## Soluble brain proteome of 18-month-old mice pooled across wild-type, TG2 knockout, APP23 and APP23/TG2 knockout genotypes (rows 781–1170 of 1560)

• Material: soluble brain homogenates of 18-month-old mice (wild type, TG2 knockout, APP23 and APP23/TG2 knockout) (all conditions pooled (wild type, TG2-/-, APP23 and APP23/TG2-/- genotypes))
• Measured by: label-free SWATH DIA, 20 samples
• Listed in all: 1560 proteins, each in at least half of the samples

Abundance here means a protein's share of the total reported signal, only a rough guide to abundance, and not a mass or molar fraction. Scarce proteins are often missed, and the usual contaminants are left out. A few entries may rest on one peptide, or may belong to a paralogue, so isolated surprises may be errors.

781. Protein phosphatase 1 regulatory subunit 14A (Ppp1r14a) | 0.018%
782. Neutral alpha-glucosidase AB (Ganab) | 0.018%
783. Tripartite motif-containing protein 2 (Trim2) | 0.017%
784. Translin (Tsn) | 0.017%
785. Seizure 6-like protein 2 (Sez6l2) | 0.017%
786. Target of Myb1 membrane trafficking protein (Tom1) | 0.017%
787. Neurotrimin (Ntm) | 0.017%
788. RAB11-binding protein RELCH (Relch) | 0.017%
789. Protein FAM136A (Fam136a) | 0.017%
790. Dihydropyrimidinase-related protein 5 (Dpysl5) | 0.017%
791. AP-2 complex subunit alpha-2 (Ap2a2) | 0.017%
792. Serine/threonine-protein phosphatase 5 (Ppp5c) | 0.017%
793. Phospholipid phosphatase 3 (Plpp3) | 0.017%
794. Voltage-gated potassium channel subunit beta-2 (Kcnab2) | 0.017%
795. Exportin-1 (Xpo1) | 0.017%
796. Coronin-7 (Coro7) | 0.017%
797. Cytoskeleton-associated protein 4 (Ckap4) | 0.017%
798. ADP-ribosylation factor GTPase-activating protein 1 (Arfgap1) | 0.017%
799. Disintegrin and metalloproteinase domain-containing protein 22 (Adam22) | 0.017%
800. Catenin alpha-2 (Ctnna2) | 0.017%
801. BRI3-binding protein (Bri3bp) | 0.017%
802. IQ motif and SEC7 domain-containing protein 1 (Iqsec1) | 0.017%
803. Arf-GAP domain and FG repeat-containing protein 1 (Agfg1) | 0.017%
804. Receptor expression-enhancing protein 1 (Reep1) | 0.017%
805. Opioid growth factor receptor (Ogfr) | 0.017%
806. DnaJ homolog subfamily B member 2 (Dnajb2) | 0.017%
807. Alpha-soluble NSF attachment protein (Napa) | 0.017%
808. STE20/SPS1-related proline-alanine-rich protein kinase (Stk39) | 0.017%
809. Programmed cell death 6-interacting protein (Pdcd6ip) | 0.016%
810. Extended synaptotagmin-2 (Esyt2) | 0.016%
811. Ankyrin-1 (Ank1) | 0.016%
812. Sideroflexin-1 (Sfxn1) | 0.016%
813. Arfaptin-2 (Arfip2) | 0.016%
814. Probable arginine--tRNA ligase, mitochondrial (Rars2) | 0.016%
815. 14-3-3 protein zeta/delta (Ywhaz) | 0.016%
816. F-actin-capping protein subunit alpha-2 (Capza2) | 0.016%
817. Mitochondrial import inner membrane translocase subunit TIM50 (Timm50) | 0.016%
818. Very-long-chain enoyl-CoA reductase (Tecr) | 0.016%
819. Solute carrier family 2, facilitated glucose transporter member 3 (Slc2a3) | 0.016%
820. SUMO-activating enzyme subunit 1 (Sae1) | 0.016%
821. MAP kinase-activating death domain protein (Madd) | 0.016%
822. Cytochrome c oxidase assembly factor 6 homolog (Coa6) | 0.016%
823. COP9 signalosome complex subunit 1 (Gps1) | 0.016%
824. Rab-like protein 6 (Rabl6) | 0.016%
825. Guanine deaminase (Gda) | 0.016%
826. Protein DDI1 homolog 2 (Ddi2) | 0.016%
827. Protein phosphatase 1 regulatory subunit 1A (Ppp1r1a) | 0.016%
828. Oxysterol-binding protein-related protein 8 (Osbpl8) | 0.016%
829. Hypoxia up-regulated protein 1 (Hyou1) | 0.016%
830. Neuronal pentraxin-1 (Nptx1) | 0.016%
831. Small COPII coat GTPase SAR1A (Sar1a) | 0.016%
832. Iron-sulfur clusters transporter ABCB7, mitochondrial (Abcb7) | 0.016%
833. Rho guanine nucleotide exchange factor 7 (Arhgef7) | 0.016%
834. T-complex protein 1 subunit eta (Cct7) | 0.016%
835. Quinone oxidoreductase-like protein 2 (Cryzl2) | 0.016%
836. Sorting nexin-27 (Snx27) | 0.016%
837. Golgin subfamily A member 2 (Golga2) | 0.016%
838. Exocyst complex component 5 (Exoc5) | 0.016%
839. Protein SCAI (Scai) | 0.016%
840. Homer protein homolog 3 (Homer3) | 0.016%
841. Tolloid-like protein 1 (Tll1) | 0.016%
842. AP-1 complex subunit gamma-1 (Ap1g1) | 0.016%
843. Gamma-aminobutyric acid receptor subunit beta-2 (Gabrb2) | 0.015%
844. Microtubule-associated protein RP/EB family member 2 (Mapre2) | 0.015%
845. Dynactin subunit 5 (Dctn5) | 0.015%
846. Glutamate decarboxylase 1 (Gad1) | 0.015%
847. WD repeat and FYVE domain-containing protein 3 (Wdfy3) | 0.015%
848. Syntaxin-7 (Stx7) | 0.015%
849. Cytoplasmic dynein 1 intermediate chain 2 (Dync1i2) | 0.015%
850. Tudor and KH domain-containing protein (Tdrkh) | 0.015%
851. Inosine-5'-monophosphate dehydrogenase 2 (Impdh2) | 0.015%
852. Alpha-2-macroglobulin receptor-associated protein (Lrpap1) | 0.015%
853. Poly(rC)-binding protein 1 (Pcbp1) | 0.015%
854. Calcium/calmodulin-dependent protein kinase type II subunit gamma (Camk2g) | 0.015%
855. 26S proteasome non-ATPase regulatory subunit 1 (Psmd1) | 0.015%
856. LanC-like protein 2 (Lancl2) | 0.015%
857. Cytoplasmic aconitate hydratase (Aco1) | 0.015%
858. Voltage-dependent calcium channel gamma-8 subunit (Cacng8) | 0.015%
859. Bifunctional phosphoribosylaminoimidazole carboxylase/phosphoribosylaminoimidazole succinocarboxamide synthetase (Paics) | 0.015%
860. Rho GTPase-activating protein 44 (Arhgap44) | 0.015%
861. AP-3 complex subunit sigma-2 (Ap3s2) | 0.015%
862. Glycerol-3-phosphate phosphatase (Pgp) | 0.014%
863. UV excision repair protein RAD23 homolog B (Rad23b) | 0.014%
864. Heterogeneous nuclear ribonucleoproteins A2/B1 (Hnrnpa2b1) | 0.014%
865. Dihydrolipoyllysine-residue succinyltransferase component of 2-oxoglutarate dehydrogenase complex, mitochondrial (Dlst) | 0.014%
866. NADH dehydrogenase [ubiquinone] 1 subunit C2 (Ndufc2) | 0.014%
867. C-1-tetrahydrofolate synthase, cytoplasmic (Mthfd1) | 0.014%
868. Cytochrome c oxidase subunit 2 (Mtco2) | 0.014%
869. 2,4-dienoyl-CoA reductase [(3E)-enoyl-CoA-producing], mitochondrial (Decr1) | 0.014%
870. Tubulin-specific chaperone D (Tbcd) | 0.014%
871. Cytochrome c oxidase subunit 6C (Cox6c) | 0.014%
872. Quinone oxidoreductase (Cryz) | 0.014%
873. Phosphatidylinositol 3-kinase regulatory subunit alpha (Pik3r1) | 0.014%
874. Anamorsin (Ciapin1) | 0.014%
875. Protein enabled homolog (Enah) | 0.014%
876. Large ribosomal subunit protein uL6 (Rpl9) | 0.014%
877. Microtubule-associated protein 1S (Map1s) | 0.014%
878. Actin-related protein 2/3 complex subunit 3 (Arpc3) | 0.014%
879. DnaJ homolog subfamily A member 1 (Dnaja1) | 0.014%
880. Secretogranin-1 (Chgb) | 0.014%
881. Galactokinase (Galk1) | 0.014%
882. Stomatin-like protein 2, mitochondrial (Stoml2) | 0.014%
883. TSC22 domain family protein 1 (Tsc22d1) | 0.014%
884. B-cell receptor-associated protein 31 (Bcap31) | 0.014%
885. Ezrin (Ezr) | 0.014%
886. Platelet-activating factor acetylhydrolase IB subunit beta (Pafah1b1) | 0.014%
887. Tropomyosin alpha-3 chain (Tpm3) | 0.014%
888. Synapsin-3 (Syn3) | 0.014%
889. Guanine nucleotide-binding protein subunit alpha-11 (Gna11) | 0.014%
890. Sphingomyelin phosphodiesterase 3 (Smpd3) | 0.014%
891. Testican-2 (Spock2) | 0.014%
892. Proteasome adapter and scaffold protein ECM29 (Ecpas) | 0.014%
893. Transcription elongation factor A protein-like 3 (Tceal3) | 0.014%
894. Hemopexin (Hpx) | 0.014%
895. Mammalian ependymin-related protein 1 (Epdr1) | 0.014%
896. Proliferation-associated protein 2G4 (Pa2g4) | 0.014%
897. cGMP-dependent 3',5'-cyclic phosphodiesterase (Pde2a) | 0.014%
898. Serine/threonine-protein kinase OSR1 (Oxsr1) | 0.014%
899. Small ribosomal subunit protein eS28 (Rps28) | 0.014%
900. Biliverdin reductase A (Blvra) | 0.014%
901. UTP--glucose-1-phosphate uridylyltransferase (Ugp2) | 0.014%
902. Valine--tRNA ligase (Vars1) | 0.014%
903. Protein VAC14 homolog (Vac14) | 0.014%
904. Vesicle-associated membrane protein-associated protein A (Vapa) | 0.014%
905. Dematin (Dmtn) | 0.013%
906. Cilia- and flagella-associated protein 36 (Cfap36) | 0.013%
907. GMP reductase 1 (Gmpr) | 0.013%
908. Far upstream element-binding protein 1 (Fubp1) | 0.013%
909. Ran-binding protein 3 (Ranbp3) | 0.013%
910. 1-acyl-sn-glycerol-3-phosphate acyltransferase gamma (Agpat3) | 0.013%
911. BAR/IMD domain-containing adapter protein 2 (Baiap2) | 0.013%
912. EF-hand domain-containing protein D2 (Efhd2) | 0.013%
913. Cathepsin B (Ctsb) | 0.013%
914. Putative protein-lysine deacylase ABHD14B (Abhd14b) | 0.013%
915. Arf-GAP with GTPase, ANK repeat and PH domain-containing protein 3 (Agap3) | 0.013%
916. Mitochondrial carrier homolog 1 (Mtch1) | 0.013%
917. Tropomodulin-2 (Tmod2) | 0.013%
918. TIP41-like protein (Tiprl) | 0.013%
919. Large ribosomal subunit protein uL14 (Rpl23) | 0.013%
920. ATP synthase F(1) complex subunit delta, mitochondrial (Atp5f1d) | 0.013%
921. Trans-1,2-dihydrobenzene-1,2-diol dehydrogenase (Dhdh) | 0.013%
922. Cysteine and histidine-rich domain-containing protein 1 (Chordc1) | 0.013%
923. Protein MTSS 2 (Mtss2) | 0.013%
924. Mitochondrial glutamate carrier 2 (Slc25a18) | 0.013%
925. Small ribosomal subunit protein eS4 (Rps4x) | 0.013%
926. Excitatory amino acid transporter 1 (Slc1a3) | 0.013%
927. UBX domain-containing protein 1 (Ubxn1) | 0.013%
928. Tropomyosin alpha-4 chain (Tpm4) | 0.013%
929. ADP/ATP translocase 2 (Slc25a5) | 0.013%
930. Lipoamide acyltransferase component of branched-chain alpha-keto acid dehydrogenase complex, mitochondrial (Dbt) | 0.013%
931. ATP-binding cassette sub-family E member 1 (Abce1) | 0.013%
932. Protein kinase C and casein kinase substrate in neurons protein 2 (Pacsin2) | 0.013%
933. Afadin (Afdn) | 0.013%, found in 19 of 20
934. Ubiquitin-conjugating enzyme E2 L3 (Ube2l3) | 0.013%
935. Glutamate receptor 1 (Gria1) | 0.013%
936. Acetyl-coenzyme A synthetase 2-like, mitochondrial (Acss1) | 0.013%
937. Poly(rC)-binding protein 3 (Pcbp3) | 0.013%
938. Heterogeneous nuclear ribonucleoprotein A/B (Hnrnpab) | 0.013%
939. Syntaxin-binding protein 5-like (Stxbp5l) | 0.013%
940. Leukocyte elastase inhibitor B (Serpinb1b) | 0.013%
941. Prolow-density lipoprotein receptor-related protein 1 (Lrp1) | 0.013%
942. CD166 antigen (Alcam) | 0.013%
943. Magnesium transporter NIPA1 (Nipa1) | 0.013%
944. Amyloid beta precursor like protein 1 (Aplp1) | 0.013%
945. BRISC complex subunit Abraxas 2 (Abraxas2) | 0.013%
946. Enoyl-CoA delta isomerase 1, mitochondrial (Eci1) | 0.013%
947. Isochorismatase domain-containing protein 2A (Isoc2a) | 0.012%
948. Small ribosomal subunit protein eS25 (Rps25) | 0.012%
949. Argininosuccinate lyase (Asl) | 0.012%
950. Rab3 GTPase-activating protein catalytic subunit (Rab3gap1) | 0.012%
951. (E3-independent) E2 ubiquitin-conjugating enzyme UBE2O (Ube2o) | 0.012%
952. Cysteine protease ATG4B (Atg4b) | 0.012%
953. Exportin-7 (Xpo7) | 0.012%
954. Immunoglobulin heavy constant gamma 2B (Ighg2b) | 0.012%
955. CYFIP-related Rac1 interactor B (Cyrib) | 0.012%
956. Transgelin-2 (Tagln2) | 0.012%
957. Fibrinogen gamma chain (Fgg) | 0.012%
958. Surfeit locus protein 4 (Surf4) | 0.012%
959. F-box only protein 41 (Fbxo41) | 0.012%
960. Ephrin type-B receptor 2 (Ephb2) | 0.012%
961. Small ubiquitin-related modifier 2 (Sumo2) | 0.012%
962. Mitochondrial pyruvate carrier 1 (Mpc1) | 0.012%
963. Growth arrest-specific protein 7 (Gas7) | 0.012%
964. Mitochondrial chaperone BCS1 (Bcs1l) | 0.012%
965. Inositol polyphosphate-4-phosphatase type I A (Inpp4a) | 0.012%
966. Adenylate kinase isoenzyme 5 (Ak5) | 0.012%
967. Phosphatidylinositol-3-phosphatase SAC1 (Sacm1l) | 0.012%
968. Ras-related protein Rab-1B (Rab1b) | 0.012%
969. Myotubularin-related protein 5 (Sbf1) | 0.012%
970. Scaffold protein ILK (Ilk) | 0.012%
971. Bifunctional purine biosynthesis protein ATIC (Atic) | 0.012%
972. Pleckstrin homology domain-containing family B member 1 (Plekhb1) | 0.012%
973. Copine-1 (Cpne1) | 0.011%
974. GTP:AMP phosphotransferase AK3, mitochondrial (Ak3) | 0.011%
975. Leucine-rich repeat-containing protein 59 (Lrrc59) | 0.011%
976. Endonuclease domain-containing 1 protein (Endod1) | 0.011%
977. NmrA-like family domain-containing protein 1 (Nmral1) | 0.011%
978. Cytochrome b-c1 complex subunit 8 (Uqcrq) | 0.011%
979. Carbonic anhydrase-related protein (Ca8) | 0.011%
980. Cullin-3 (Cul3) | 0.011%
981. Palmitoyl thioesterase CPT1C (Cpt1c) | 0.011%
982. Chromogranin-A (Chga) | 0.011%
983. Large ribosomal subunit protein uL22 (Rpl17) | 0.011%
984. Sorting nexin-12 (Snx12) | 0.011%
985. OCIA domain-containing protein 2 (Ociad2) | 0.011%
986. Cullin-associated NEDD8-dissociated protein 1 (Cand1) | 0.011%
987. Adapter Sh3bgrl (Sh3bgrl) | 0.011%
988. ADP-ribose glycohydrolase MACROD1 (Macrod1) | 0.011%
989. Cleavage and polyadenylation specificity factor subunit 6 (Cpsf6) | 0.011%
990. Cleavage stimulation factor subunit 2 (Cstf2) | 0.011%
991. NAD(+) hydrolase SARM1 (Sarm1) | 0.011%
992. cAMP-dependent protein kinase inhibitor alpha (Pkia) | 0.011%
993. C-Jun-amino-terminal kinase-interacting protein 4 (Spag9) | 0.011%
994. Rabankyrin-5 (Ankfy1) | 0.011%
995. Platelet-activating factor acetylhydrolase IB subunit alpha1 (Pafah1b3) | 0.011%
996. Protein kinase C epsilon type (Prkce) | 0.011%
997. Cadherin-13 (Cdh13) | 0.011%
998. UBX domain-containing protein 6 (Ubxn6) | 0.011%
999. Gamma-aminobutyric acid receptor subunit gamma-2 (Gabrg2) | 0.011%
1000. Proteasome subunit beta type-5 (Psmb5) | 0.011%
1001. Kinesin light chain 2 (Klc2) | 0.011%
1002. Fibronectin type III and SPRY domain-containing protein 1 (Fsd1) | 0.011%
1003. Neurofilament heavy polypeptide (Nefh) | 0.011%
1004. [Pyruvate dehydrogenase (acetyl-transferring)] kinase isozyme 2, mitochondrial (Pdk2) | 0.011%
1005. NADH dehydrogenase [ubiquinone] iron-sulfur protein 3, mitochondrial (Ndufs3) | 0.011%
1006. Talin-1 (Tln1) | 0.011%
1007. Myeloid-derived growth factor (Mydgf) | 0.011%
1008. Ribonuclease inhibitor (Rnh1) | 0.011%
1009. BAG family molecular chaperone regulator 5 (Bag5) | 0.011%
1010. Sortilin-related receptor (Sorl1) | 0.011%
1011. cAMP-dependent protein kinase type I-alpha regulatory subunit (Prkar1a) | 0.011%
1012. Visinin-like protein 1 (Vsnl1) | 0.011%
1013. Short-chain specific acyl-CoA dehydrogenase, mitochondrial (Acads) | 0.011%
1014. Argininosuccinate synthase (Ass1) | 0.011%
1015. Nuclear distribution protein nudE-like 1 (Ndel1) | 0.011%
1016. Mitochondrial import inner membrane translocase subunit Tim8 B (Timm8b) | 0.011%
1017. A-kinase anchor protein 5 (Akap5) | 0.011%
1018. WD repeat-containing protein 1 (Wdr1) | 0.01%
1019. Protein kinase C gamma type (Prkcg) | 0.01%
1020. H-2 class I histocompatibility antigen, Q10 alpha chain (H2-Q10) | 0.01%
1021. Lupus La protein homolog (Ssb) | 0.01%
1022. Heat shock-related 70 kDa protein 2 (Hspa2) | 0.01%
1023. Glutathione S-transferase Mu 7 (Gstm7) | 0.01%
1024. DNA damage-binding protein 1 (Ddb1) | 0.01%
1025. Disco-interacting protein 2 homolog B (Dip2b) | 0.01%
1026. Cytochrome c oxidase subunit 3 (mt-Co3) | 0.01%
1027. Xaa-Pro dipeptidase (Pepd) | 0.01%
1028. Leucine-rich repeat-containing protein 47 (Lrrc47) | 0.01%
1029. Synaptic vesicle glycoprotein 2C (Sv2c) | 0.01%
1030. Coatomer subunit beta' (Copb2) | 0.01%
1031. Putative lipid scramblase CLPTM1 (Clptm1) | 0.01%
1032. Plexin-A4 (Plxna4) | 0.01%
1033. Tubulin polymerization-promoting protein family member 3 (Tppp3) | 0.01%
1034. Aromatic-L-amino-acid decarboxylase (Ddc) | 0.01%
1035. [Pyruvate dehydrogenase (acetyl-transferring)] kinase isozyme 3, mitochondrial (Pdk3) | 0.01%
1036. Eukaryotic translation initiation factor 3 subunit J-B (Eif3j2) | 0.01%
1037. Junctional adhesion molecule C (Jam3) | 0.01%
1038. ADP-ribosylation factor-like protein 3 (Arl3) | 0.01%
1039. Aldose reductase-related protein 2 (Akr1b8) | 0.01%
1040. Calsyntenin-1 (Clstn1) | 0.0099%
1041. Cold shock domain-containing protein E1 (Csde1) | 0.0099%
1042. Persulfide dioxygenase ETHE1, mitochondrial (Ethe1) | 0.0099%
1043. Vesicular inhibitory amino acid transporter (Slc32a1) | 0.0098%
1044. Pyruvate dehydrogenase E1 component subunit beta, mitochondrial (Pdhb) | 0.0098%
1045. Mannose-1-phosphate guanylyltransferase regulatory subunit alpha (Gmppa) | 0.0098%
1046. Ras-related GTP-binding protein C (Rragc) | 0.0097%
1047. Estradiol 17-beta-dehydrogenase 11 (Hsd17b11) | 0.0097%
1048. Protein THEM6 (Them6) | 0.0097%
1049. Receptor-type tyrosine-protein phosphatase delta (Ptprd) | 0.0097%
1050. Alpha-1-syntrophin (Snta1) | 0.0096%
1051. UDP-N-acetylglucosamine--peptide N-acetylglucosaminyltransferase 110 kDa subunit (Ogt) | 0.0096%
1052. Choline/ethanolamine kinase (Chkb) | 0.0096%
1053. BUB3-interacting and GLEBS motif-containing protein ZNF207 (Znf207) | 0.0096%
1054. Splicing factor, proline- and glutamine-rich (Sfpq) | 0.0096%
1055. Inorganic pyrophosphatase 2, mitochondrial (Ppa2) | 0.0096%
1056. Nuclear protein localization protein 4 homolog (Nploc4) | 0.0095%
1057. Aspartate--tRNA ligase, cytoplasmic (Dars1) | 0.0095%
1058. Transportin-1 (Tnpo1) | 0.0095%
1059. Phosphoserine phosphatase (Psph) | 0.0095%
1060. SLIT-ROBO Rho GTPase-activating protein 2 (Srgap2) | 0.0095%
1061. Phosphomannomutase 1 (Pmm1) | 0.0094%
1062. Large ribosomal subunit protein eL29 (Rpl29) | 0.0093%
1063. Formin-binding protein 1 (Fnbp1) | 0.0093%
1064. 26S proteasome non-ATPase regulatory subunit 7 (Psmd7) | 0.0092%
1065. Methionine--tRNA ligase, cytoplasmic (Mars1) | 0.0092%
1066. NADH dehydrogenase [ubiquinone] iron-sulfur protein 5 (Ndufs5) | 0.0092%
1067. Mitochondrial import receptor subunit TOM40 homolog (Tomm40) | 0.0092%
1068. Tubulin-specific chaperone A (Tbca) | 0.0092%
1069. Long-chain specific acyl-CoA dehydrogenase, mitochondrial (Acadl) | 0.0092%
1070. Huntingtin (Htt) | 0.0092%
1071. Vacuolar protein sorting-associated protein 18 homolog (Vps18) | 0.0091%
1072. Cation-dependent mannose-6-phosphate receptor (M6pr) | 0.0091%
1073. Protein FAM171A2 (Fam171a2) | 0.0091%
1074. Zyxin (Zyx) | 0.0091%
1075. Proton myo-inositol cotransporter (Slc2a13) | 0.0091%
1076. Sodium channel regulatory subunit beta-2 (Scn2b) | 0.009%
1077. Serine hydrolase RBBP9 (Rbbp9) | 0.009%
1078. Ubiquitin carboxyl-terminal hydrolase MINDY-2 (Mindy2) | 0.0089%
1079. Immunity-related GTPase family Q protein (Irgq) | 0.0089%
1080. Protein deacetylase HDAC6 (Hdac6) | 0.0089%
1081. Plexin-A1 (Plxna1) | 0.0089%
1082. Metabotropic glycine receptor (Gpr158) | 0.0088%
1083. Large ribosomal subunit protein eL15 (Rpl15) | 0.0088%
1084. Prefoldin subunit 6 (Pfdn6) | 0.0088%
1085. Ras-related protein Rab-33B (Rab33b) | 0.0088%
1086. Arginine--tRNA ligase, cytoplasmic (Rars1) | 0.0088%
1087. CAAX prenyl protease 1 homolog (Zmpste24) | 0.0088%
1088. FXYD domain-containing ion transport regulator 6 (Fxyd6) | 0.0088%
1089. Elongator complex protein 1 (Elp1) | 0.0087%
1090. Aflatoxin B1 aldehyde reductase member 2 (Akr7a2) | 0.0087%
1091. Phosphatidylserine lipase ABHD16A (Abhd16a) | 0.0087%
1092. Guanine nucleotide-binding protein-like 1 (Gnl1) | 0.0087%
1093. Rab11 family-interacting protein 5 (Rab11fip5) | 0.0087%
1094. Serine/threonine-protein phosphatase 2B catalytic subunit beta isoform (Ppp3cb) | 0.0086%
1095. ERC protein 2 (Erc2) | 0.0086%
1096. DnaJ homolog subfamily B member 4 (Dnajb4) | 0.0086%
1097. Calcium uptake protein 1, mitochondrial (Micu1) | 0.0086%
1098. Glutamate receptor ionotropic, delta-2 (Grid2) | 0.0086%
1099. Haptoglobin (Hp) | 0.0085%
1100. Protein BRICK1 (Brk1) | 0.0085%
1101. Prolyl endopeptidase-like (Prepl) | 0.0085%
1102. Far upstream element-binding protein 2 (Khsrp) | 0.0085%
1103. Sorbitol dehydrogenase (Sord) | 0.0085%
1104. Staphylococcal nuclease domain-containing protein 1 (Snd1) | 0.0085%
1105. Dual specificity mitogen-activated protein kinase kinase 4 (Map2k4) | 0.0084%
1106. Large ribosomal subunit protein eL42 (Rpl36a) | 0.0084%
1107. Adenylate cyclase type 9 (Adcy9) | 0.0084%
1108. Mitochondrial carnitine/acylcarnitine carrier protein (Slc25a20) | 0.0084%
1109. RalBP1-associated Eps domain-containing protein 1 (Reps1) | 0.0084%
1110. Aminoacyl tRNA synthase complex-interacting multifunctional protein 1 (Aimp1) | 0.0084%
1111. Disintegrin and metalloproteinase domain-containing protein 23 (Adam23) | 0.0084%
1112. Maleylacetoacetate isomerase (Gstz1) | 0.0084%
1113. Peptidyl-prolyl cis-trans isomerase F, mitochondrial (Ppif) | 0.0083%
1114. Catenin beta-1 (Ctnnb1) | 0.0083%
1115. Parathymosin (Ptms) | 0.0083%
1116. Dipeptidyl peptidase 3 (Dpp3) | 0.0083%
1117. Chromobox protein homolog 3 (Cbx3) | 0.0083%
1118. Rab GDP dissociation inhibitor alpha (Gdi1) | 0.0083%
1119. Ras-related protein Rab-3B (Rab3b) | 0.0083%
1120. Arf-GAP domain and FG repeat-containing protein 2 (Agfg2) | 0.0082%
1121. Peripheral plasma membrane protein CASK (Cask) | 0.0082%
1122. Rab GDP dissociation inhibitor beta (Gdi2) | 0.0082%
1123. Prostaglandin reductase 2 (Ptgr2) | 0.0082%
1124. Vitamin K epoxide reductase complex subunit 1-like protein 1 (Vkorc1l1) | 0.0082%
1125. Protein phosphatase 1L (Ppm1l) | 0.0082%
1126. Basal cell adhesion molecule (Bcam) | 0.0082%
1127. Progranulin (Grn) | 0.0082%
1128. Inactive hydroxysteroid dehydrogenase-like protein 1 (Hsdl1) | 0.0082%
1129. Sodium-dependent neutral amino acid transporter SLC6A17 (Slc6a17) | 0.0081%
1130. Delta-1-pyrroline-5-carboxylate dehydrogenase, mitochondrial (Aldh4a1) | 0.0081%
1131. Small ribosomal subunit protein eS17 (Rps17) | 0.0081%
1132. Contactin-2 (Cntn2) | 0.0081%
1133. Alanine--tRNA ligase, cytoplasmic (Aars1) | 0.0081%
1134. Sodium-dependent phosphate transporter 2 (Slc20a2) | 0.0081%
1135. Adaptin ear-binding coat-associated protein 1 (Necap1) | 0.0081%
1136. Small ribosomal subunit protein uS7 (Rps5) | 0.0081%
1137. Purkinje cell protein 2 (Pcp2) | 0.008%
1138. Heterogeneous nuclear ribonucleoprotein U (Hnrnpu) | 0.008%
1139. Hepatoma-derived growth factor-related protein 2 (Hdgfl2) | 0.0079%
1140. T-complex protein 1 subunit alpha (Tcp1) | 0.0079%
1141. NPC intracellular cholesterol transporter 1 (Npc1) | 0.0078%
1142. Palmitoyl-protein thioesterase 1 (Ppt1) | 0.0078%
1143. NADH-cytochrome b5 reductase 1 (Cyb5r1) | 0.0078%
1144. Stromal membrane-associated protein 2 (Smap2) | 0.0078%
1145. Haloacid dehalogenase-like hydrolase domain-containing protein 2 (Hdhd2) | 0.0078%
1146. NFU1 iron-sulfur cluster scaffold homolog, mitochondrial (Nfu1) | 0.0077%
1147. Heme oxygenase 2 (Hmox2) | 0.0077%
1148. COP9 signalosome complex subunit 3 (Cops3) | 0.0077%
1149. Phosphatidylinositol 3,4,5-trisphosphate 3-phosphatase and dual-specificity protein phosphatase PTEN (Pten) | 0.0076%
1150. Lysine-specific demethylase PHF2 (Phf2) | 0.0076%
1151. Histone-binding protein RBBP4 (Rbbp4) | 0.0076%
1152. Rap1 GTPase-activating protein 2 (Rap1gap2) | 0.0076%
1153. Plastin-2 (Lcp1) | 0.0076%
1154. Exocyst complex component 3 (Exoc3) | 0.0076%
1155. [Pyruvate dehydrogenase [acetyl-transferring]]-phosphatase 1, mitochondrial (Pdp1) | 0.0076%
1156. Small glutamine-rich tetratricopeptide repeat-containing protein beta (Sgtb) | 0.0075%
1157. Gamma-synuclein (Sncg) | 0.0075%
1158. Vesicle transport through interaction with t-SNAREs homolog 1B (Vti1b) | 0.0075%
1159. Dysbindin domain-containing protein 2 (Dbndd2) | 0.0075%
1160. Calumenin (Calu) | 0.0075%
1161. SH3 domain-binding glutamic acid-rich-like protein 3 (Sh3bgrl3) | 0.0074%
1162. Very-long-chain (3R)-3-hydroxyacyl-CoA dehydratase 3 (Hacd3) | 0.0074%
1163. BTB/POZ domain-containing protein 8 (Btbd8) | 0.0074%
1164. Catechol O-methyltransferase domain-containing protein 1 (Comtd1) | 0.0074%
1165. Ena/VASP-like protein (Evl) | 0.0074%
1166. Serine racemase (Srr) | 0.0073%
1167. Ran-specific GTPase-activating protein (Ranbp1) | 0.0073%
1168. Carnitine O-palmitoyltransferase 2, mitochondrial (Cpt2) | 0.0073%
1169. ATP-dependent 6-phosphofructokinase, liver type (Pfkl) | 0.0073%
1170. Large ribosomal subunit protein uL24 (Rpl26) | 0.0073%